**Tc00.1047053509859.40 (Cytosolic leucyl aminopeptidase, putative) in Trypanosoma cruzi**

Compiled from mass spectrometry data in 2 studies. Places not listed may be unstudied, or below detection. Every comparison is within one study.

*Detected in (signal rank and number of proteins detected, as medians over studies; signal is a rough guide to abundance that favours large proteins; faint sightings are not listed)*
epimastigotes; no. 1200 of 7500 (1 study)
cultured cells; no. 780 of 1900 (1 study)
cultured cells; no. 790 of 1900 (1 study)
amastigotes; no. 1300 of 4700 (1 study)
trypomastigotes; no. 2100 of 3400 (1 study)